**Proteome of untreated human ReN cell-derived astrocytes (rows 1–232 of 2323)**

ReN VM cells are an immortalized human neural progenitor line grown as neurospheres or monolayers with EGF and bFGF. Here they were differentiated into astrocytes by three weeks of culture in GMEM with 10% fetal calf serum on laminin. These are the untreated control cultures kept alongside astrocytes exposed for 24 h to the pro-inflammatory cytokine TNFα, which serves as a reference stimulus for astrocyte activation.

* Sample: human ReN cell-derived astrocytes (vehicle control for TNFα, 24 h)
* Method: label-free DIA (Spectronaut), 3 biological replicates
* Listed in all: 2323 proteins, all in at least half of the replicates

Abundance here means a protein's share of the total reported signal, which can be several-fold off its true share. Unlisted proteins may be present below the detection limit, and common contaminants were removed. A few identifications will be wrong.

| rank | gene | name | amount (%) |
| --- | --- | --- | --- |
| 1 | GFAP | Glial fibrillary acidic protein | 32 |
| 2 | VIM | Vimentin | 19 |
| 3 | ACTA2 | Actin, aortic smooth muscle | 3.8 |
| 4 | TUBA1A | Tubulin alpha-1A chain | 1.7 |
| 5 | HIST1H4A |  | 1.2 |
| 6 | TUBB4B | Tubulin beta-4B chain | 1.2 |
| 7 | ACTB/ACTG1 | Actin, cytoplasmic 1 | 1.2 |
| 8 | HIST1H2AB |  | 1.1 |
| 9 | PLEC | Plectin | 0.95 |
| 10 | ANXA5 | Annexin A5 | 0.94 |
| 11 | ANXA1 | Annexin A1 | 0.83 |
| 12 | EEF1A1/EEF1A1P5 | Elongation factor 1-alpha 1 | 0.72 |
| 13 | ANXA2 | Annexin A2 | 0.7 |
| 14 | DPYSL2 | Dihydropyrimidinase-related protein 2 | 0.61 |
| 15 | PKM | Pyruvate kinase PKM | 0.6 |
| 16 | CRYAB | Alpha-crystallin B chain | 0.55 |
| 17 | FLNA | Filamin-A | 0.55 |
| 18 | HIST1H2BK |  | 0.53 |
| 19 | HSPA8 | Heat shock cognate 71 kDa protein | 0.45 |
| 20 | GAPDH | Glyceraldehyde-3-phosphate dehydrogenase | 0.45 |
| 21 | ATP5A1 |  | 0.4 |
| 22 | HIST2H3A |  | 0.39 |
| 23 | SYNM | Synemin | 0.38 |
| 24 | PRDX6 | Peroxiredoxin-6 | 0.37 |
| 25 | NES | Nestin | 0.35 |
| 26 | ENO1 | Alpha-enolase | 0.34 |
| 27 | HSP90B1 | Endoplasmin | 0.33 |
| 28 | HSPA5 | Endoplasmic reticulum chaperone BiP | 0.32 |
| 29 | ATP5B |  | 0.29 |
| 30 | DPYSL3 | Dihydropyrimidinase-related protein 3 | 0.28 |
| 31 | PRDX1 | Peroxiredoxin-1 | 0.26 |
| 32 | ANXA6 | Annexin A6 | 0.26 |
| 33 | HIST1H1C |  | 0.23 |
| 34 | CTSD | Cathepsin D | 0.23 |
| 35 | LDHB | L-lactate dehydrogenase B chain | 0.22 |
| 36 | RDX | Radixin | 0.21 |
| 37 | HSPD1 | 60 kDa heat shock protein, mitochondrial | 0.21 |
| 38 | PDIA3 | Protein disulfide-isomerase A3 | 0.21 |
| 39 | CKB | Creatine kinase B-type | 0.2 |
| 40 | LMNA | Prelamin-A/C | 0.2 |
| 41 | TKT | Transketolase | 0.2 |
| 42 | HSPA1A/HSPA1B | Heat shock 70 kDa protein 1A | 0.2 |
| 43 | ACTN4 | Alpha-actinin-4 | 0.19 |
| 44 | LGALS3 | Galectin-3 | 0.19 |
| 45 | HSP90AB1 | Heat shock protein HSP 90-beta | 0.19 |
| 46 | MAP1B | Microtubule-associated protein 1B | 0.18 |
| 47 | EEF2 | Elongation factor 2 | 0.18 |
| 48 | SPTBN1 | Spectrin beta chain, non-erythrocytic 1 | 0.17 |
| 49 | MDH2 | Malate dehydrogenase, mitochondrial | 0.17 |
| 50 | TUBB3 | Tubulin beta-3 chain | 0.17 |
| 51 | TAGLN2 | Transgelin-2 | 0.16 |
| 52 | PSAP | Prosaposin | 0.16 |
| 53 | CLTC | Clathrin heavy chain 1 | 0.16 |
| 54 | TPI1 | Triosephosphate isomerase | 0.16 |
| 55 | SPTAN1 | Spectrin alpha chain, non-erythrocytic 1 | 0.15 |
| 56 | HNRNPK | Heterogeneous nuclear ribonucleoprotein K | 0.15 |
| 57 | CD44 | CD44 antigen | 0.15 |
| 58 | DYNC1H1 | Cytoplasmic dynein 1 heavy chain 1 | 0.15 |
| 59 | LGALS1 | Galectin-1 | 0.15 |
| 60 | AHNAK | Neuroblast differentiation-associated protein AHNAK | 0.14 |
| 61 | HNRNPA2B1 | Heterogeneous nuclear ribonucleoproteins A2/B1 | 0.14 |
| 62 | CTSB | Cathepsin B | 0.14 |
| 63 | HSPE1 | 10 kDa heat shock protein, mitochondrial | 0.14 |
| 64 | HNRNPU | Heterogeneous nuclear ribonucleoprotein U | 0.14 |
| 65 | UCHL1 | Ubiquitin carboxyl-terminal hydrolase isozyme L1 | 0.13 |
| 66 | HADHA | Trifunctional enzyme subunit alpha, mitochondrial | 0.13 |
| 67 | HADHB | Trifunctional enzyme subunit beta, mitochondrial | 0.13 |
| 68 | CANX | Calnexin | 0.13 |
| 69 | SRI | Sorcin | 0.12 |
| 70 | ALDOA | Fructose-bisphosphate aldolase A | 0.12 |
| 71 | TPP1 | Tripeptidyl-peptidase 1 | 0.12 |
| 72 | VCP | Transitional endoplasmic reticulum ATPase | 0.12 |
| 73 | HSP90AA1 | Heat shock protein HSP 90-alpha | 0.12 |
| 74 | CALR | Calreticulin | 0.12 |
| 75 | LDHA | L-lactate dehydrogenase A chain | 0.11 |
| 76 | MYH9 | Myosin-9 | 0.11 |
| 77 | PPIA | Peptidyl-prolyl cis-trans isomerase A | 0.11 |
| 78 | NCL | Nucleolin | 0.11 |
| 79 | GDI2 | Rab GDP dissociation inhibitor beta | 0.11 |
| 80 | CSE1L | Exportin-2 | 0.11 |
| 81 | MIF | Macrophage migration inhibitory factor | 0.11 |
| 82 | PHB |  | 0.1 |
| 83 | IDH2 | Isocitrate dehydrogenase [NADP], mitochondrial | 0.1 |
| 84 | GANAB | Neutral alpha-glucosidase AB | 0.1 |
| 85 | GLUD1 | Glutamate dehydrogenase 1, mitochondrial | 0.1 |
| 86 | PRKDC | DNA-dependent protein kinase catalytic subunit | 0.1 |
| 87 | HNRNPC | Heterogeneous nuclear ribonucleoproteins C1/C2 | 0.1 |
| 88 | TUBB6 | Tubulin beta-6 chain | 0.1 |
| 89 | MSN | Moesin | 0.098 |
| 90 | YWHAB | 14-3-3 protein beta/alpha | 0.097 |
| 91 | PPIB | Peptidyl-prolyl cis-trans isomerase B | 0.096 |
| 92 | P4HB | Protein disulfide-isomerase | 0.096 |
| 93 | HSPB1 | Heat shock protein beta-1 | 0.093 |
| 94 | HSPA9 | Stress-70 protein, mitochondrial | 0.093 |
| 95 | VCL | Vinculin | 0.091 |
| 96 | HIST1H1B |  | 0.09 |
| 97 | HK1 | Hexokinase-1 | 0.089 |
| 98 | TUFM | Elongation factor Tu, mitochondrial | 0.087 |
| 99 | CFL1 | Cofilin-1 | 0.086 |
| 100 | NME2 | Nucleoside diphosphate kinase B | 0.085 |
| 101 | PRDX2 | Peroxiredoxin-2 | 0.084 |
| 102 | RTN4 | Reticulon-4 | 0.084 |
| 103 | TUBB2A | Tubulin beta-2A chain | 0.084 |
| 104 | PEBP1 | Phosphatidylethanolamine-binding protein 1 | 0.084 |
| 105 | ENO3 | Beta-enolase | 0.083 |
| 106 | BSG | Basigin | 0.082 |
| 107 | ACTBL2 | Beta-actin-like protein 2 | 0.081 |
| 108 | EZR | Ezrin | 0.08 |
| 109 | RPN1 | Dolichyl-diphosphooligosaccharide--protein glycosyltransferase subunit 1 | 0.076 |
| 110 | SLC25A5 | ADP/ATP translocase 2 | 0.074 |
| 111 | ACADVL | Very long-chain specific acyl-CoA dehydrogenase, mitochondrial | 0.074 |
| 112 | CRMP1 | Dihydropyrimidinase-related protein 1 | 0.072 |
| 113 | GSTP1 | Glutathione S-transferase P | 0.07 |
| 114 | RPS9 | Small ribosomal subunit protein uS4 | 0.07 |
| 115 | ATP5O |  | 0.07 |
| 116 | HLA-DRB1 | HLA class II histocompatibility antigen, DRB1 beta chain | 0.068 |
| 117 | ASAH1 | Acid ceramidase | 0.067 |
| 118 | YWHAE | 14-3-3 protein epsilon | 0.067 |
| 119 | RPS4X | Small ribosomal subunit protein eS4, X isoform | 0.066 |
| 120 | UBA1 | Ubiquitin-like modifier-activating enzyme 1 | 0.066 |
| 121 | RPSA | Small ribosomal subunit protein uS2 | 0.065 |
| 122 | PRDX3 | Thioredoxin-dependent peroxide reductase, mitochondrial | 0.064 |
| 123 | MYL6 | Myosin light polypeptide 6 | 0.062 |
| 124 | YWHAZ | 14-3-3 protein zeta/delta | 0.062 |
| 125 | PARK7 | Parkinson disease protein 7 | 0.062 |
| 126 | RPS18 | Small ribosomal subunit protein uS13 | 0.061 |
| 127 | PGK1 | Phosphoglycerate kinase 1 | 0.061 |
| 128 | FABP7 | Fatty acid-binding protein, brain | 0.061 |
| 129 | S100A11 | Protein S100-A11 | 0.061 |
| 130 | FASN | Fatty acid synthase | 0.06 |
| 131 | HNRNPA1 | Heterogeneous nuclear ribonucleoprotein A1 | 0.06 |
| 132 | ACO2 | Aconitate hydratase, mitochondrial | 0.06 |
| 133 | LAMP2 | Lysosome-associated membrane glycoprotein 2 | 0.06 |
| 134 | EIF4A1 | Eukaryotic initiation factor 4A-I | 0.058 |
| 135 | PDIA6 | Protein disulfide-isomerase A6 | 0.057 |
| 136 | ATP1A1 | Sodium/potassium-transporting ATPase subunit alpha-1 | 0.057 |
| 137 | ILF3 | Interleukin enhancer-binding factor 3 | 0.057 |
| 138 | PHB2 | Prohibitin-2 | 0.056 |
| 139 | TLN1 | Talin-1 | 0.056 |
| 140 | HNRNPM | Heterogeneous nuclear ribonucleoprotein M | 0.055 |
| 141 | RACK1 | Small ribosomal subunit protein RACK1 | 0.055 |
| 142 | GNB2 | Guanine nucleotide-binding protein G(I)/G(S)/G(T) subunit beta-2 | 0.054 |
| 143 | DHX9 | ATP-dependent RNA helicase A | 0.054 |
| 144 | FLNB | Filamin-B | 0.053 |
| 145 | RAC1 | Ras-related C3 botulinum toxin substrate 1 | 0.053 |
| 146 | DCLK1 | Serine/threonine-protein kinase DCLK1 | 0.053 |
| 147 | TPM2 | Tropomyosin beta chain | 0.053 |
| 148 | ETFB | Electron transfer flavoprotein subunit beta | 0.052 |
| 149 | RPS27A | Ubiquitin-ribosomal protein eS31 fusion protein | 0.052 |
| 150 | CS | Citrate synthase, mitochondrial | 0.051 |
| 151 | DDX17 | Probable ATP-dependent RNA helicase DDX17 | 0.05 |
| 152 | FSCN1 | Fascin | 0.049 |
| 153 | RPS3 | Small ribosomal subunit protein uS3 | 0.049 |
| 154 | PLD3 | 5'-3' exonuclease PLD3 | 0.049 |
| 155 | PCBP2 | Poly(rC)-binding protein 2 | 0.048 |
| 156 | HNRNPR | Heterogeneous nuclear ribonucleoprotein R | 0.048 |
| 157 | TUBA4B | Tubulin-like protein alpha-4B | 0.048 |
| 158 | EFTUD2 | 116 kDa U5 small nuclear ribonucleoprotein component | 0.048 |
| 159 | RPLP2 | Large ribosomal subunit protein P2 | 0.048 |
| 160 | GAA | Lysosomal alpha-glucosidase | 0.048 |
| 161 | RPS13 | Small ribosomal subunit protein uS15 | 0.047 |
| 162 | GNAI2 | Guanine nucleotide-binding protein G(i) subunit alpha-2 | 0.046 |
| 163 | TUBA4A | Tubulin alpha-4A chain | 0.046 |
| 164 | SND1 | Staphylococcal nuclease domain-containing protein 1 | 0.046 |
| 165 | EEF1G | Elongation factor 1-gamma | 0.045 |
| 166 | CAPS | Calcyphosin | 0.045 |
| 167 | ACAT1 | Acetyl-CoA acetyltransferase, mitochondrial | 0.045 |
| 168 | RAB7A | Ras-related protein Rab-7a | 0.045 |
| 169 | AK1 | Adenylate kinase isoenzyme 1 | 0.044 |
| 170 | RPL6 | Large ribosomal subunit protein eL6 | 0.044 |
| 171 | PDIA4 | Protein disulfide-isomerase A4 | 0.044 |
| 172 | RPS8 | Small ribosomal subunit protein eS8 | 0.043 |
| 173 | PGAM1 | Phosphoglycerate mutase 1 | 0.043 |
| 174 | RPL11 | Large ribosomal subunit protein uL5 | 0.043 |
| 175 | SLC25A3 | Solute carrier family 25 member 3 | 0.043 |
| 176 | CLIC1 | Chloride intracellular channel protein 1 | 0.042 |
| 177 | HP1BP3 | Heterochromatin protein 1-binding protein 3 | 0.042 |
| 178 | RPL12 | Large ribosomal subunit protein uL11 | 0.042 |
| 179 | H2AFY |  | 0.042 |
| 180 | RHOA | Transforming protein RhoA | 0.042 |
| 181 | NPC2 | NPC intracellular cholesterol transporter 2 | 0.042 |
| 182 | MTHFD1 | C-1-tetrahydrofolate synthase, cytoplasmic | 0.041 |
| 183 | CAND1 | Cullin-associated NEDD8-dissociated protein 1 | 0.041 |
| 184 | DDX39A | ATP-dependent RNA helicase DDX39A | 0.041 |
| 185 | GDI1 | Rab GDP dissociation inhibitor alpha | 0.041 |
| 186 | ADH5 | Alcohol dehydrogenase class-3 | 0.041 |
| 187 | CTNNA1 | Catenin alpha-1 | 0.041 |
| 188 | HSD17B10 | 3-hydroxyacyl-CoA dehydrogenase type-2 | 0.04 |
| 189 | RPS15A | Small ribosomal subunit protein uS8 | 0.04 |
| 190 | GNA13 | Guanine nucleotide-binding protein subunit alpha-13 | 0.04 |
| 191 | VDAC2 | Non-selective voltage-gated ion channel VDAC2 | 0.039 |
| 192 | CNP | 2',3'-cyclic-nucleotide 3'-phosphodiesterase | 0.039 |
| 193 | SHMT2 | Serine hydroxymethyltransferase, mitochondrial | 0.039 |
| 194 | PHGDH | D-3-phosphoglycerate dehydrogenase | 0.039 |
| 195 | GNB1 | Guanine nucleotide-binding protein G(I)/G(S)/G(T) subunit beta-1 | 0.039 |
| 196 | CALU | Calumenin | 0.038 |
| 197 | NPM1 | Nucleophosmin | 0.038 |
| 198 | FHL1 | Four and a half LIM domains protein 1 | 0.038 |
| 199 | LAMP1 | Lysosome-associated membrane glycoprotein 1 | 0.038 |
| 200 | PGD | 6-phosphogluconate dehydrogenase, decarboxylating | 0.038 |
| 201 | RPS2 | Small ribosomal subunit protein uS5 | 0.037 |
| 202 | RPS3A | Small ribosomal subunit protein eS1 | 0.037 |
| 203 | HSD17B4 | Peroxisomal multifunctional enzyme type 2 | 0.037 |
| 204 | RPS16 | Small ribosomal subunit protein uS9 | 0.037 |
| 205 | TMSB4X | Thymosin beta-4 | 0.037 |
| 206 | SERPINB6 | Serpin B6 | 0.037 |
| 207 | TUBB | Tubulin beta chain | 0.037 |
| 208 | RBMX | RNA-binding motif protein, X chromosome | 0.037 |
| 209 | RPS20 | Small ribosomal subunit protein uS10 | 0.037 |
| 210 | PRDX5 | Peroxiredoxin-5, mitochondrial | 0.036 |
| 211 | MARCKS | Myristoylated alanine-rich C-kinase substrate | 0.036 |
| 212 | PABPC1 | Polyadenylate-binding protein 1 | 0.036 |
| 213 | RPL7 | Large ribosomal subunit protein uL30 | 0.036 |
| 214 | HIST2H2BC |  | 0.036 |
| 215 | CKAP4 | Cytoskeleton-associated protein 4 | 0.036 |
| 216 | MAP4 | Microtubule-associated protein 4 | 0.036 |
| 217 | NPEPPS | Puromycin-sensitive aminopeptidase | 0.036 |
| 218 | EPHX1 | Epoxide hydrolase 1 | 0.036 |
| 219 | CAT | Catalase | 0.035 |
| 220 | RPS25 | Small ribosomal subunit protein eS25 | 0.035 |
| 221 | DECR1 | 2,4-dienoyl-CoA reductase [(3E)-enoyl-CoA-producing], mitochondrial | 0.035 |
| 222 | MAPK1 | Mitogen-activated protein kinase 1 | 0.035 |
| 223 | RAN | GTP-binding nuclear protein Ran | 0.035 |
| 224 | HNRNPDL | Heterogeneous nuclear ribonucleoprotein D-like | 0.035 |
| 225 | HYOU1 | Hypoxia up-regulated protein 1 | 0.034 |
| 226 | ALDH7A1 | Alpha-aminoadipic semialdehyde dehydrogenase | 0.034 |
| 227 | GOT2 | Aspartate aminotransferase, mitochondrial | 0.034 |
| 228 | MDH1 | Malate dehydrogenase, cytoplasmic | 0.033 |
| 229 | TPM3 | Tropomyosin alpha-3 chain | 0.033 |
| 230 | RPS19 | Small ribosomal subunit protein eS19 | 0.033 |
| 231 | HNRNPH1 | Heterogeneous nuclear ribonucleoprotein H | 0.033 |
| 232 | RPS10 | Small ribosomal subunit protein eS10 | 0.033 |

Glial fibrillary acidic protein and vimentin lead the list by a wide margin, and other intermediate filament proteins such as synemin and nestin also rank high, which fits astrocytes derived from neural progenitors. Smooth muscle actin is prominent, as is common in astrocytes grown in serum, though part of its signal may come from peptides shared with other actins. Glycolytic enzymes such as pyruvate kinase, GAPDH and alpha-enolase sit among the more abundant proteins. Values are each protein's share of the total measured signal, not absolute amounts. The three replicates are separate cultures of a single cell line derived from one donor.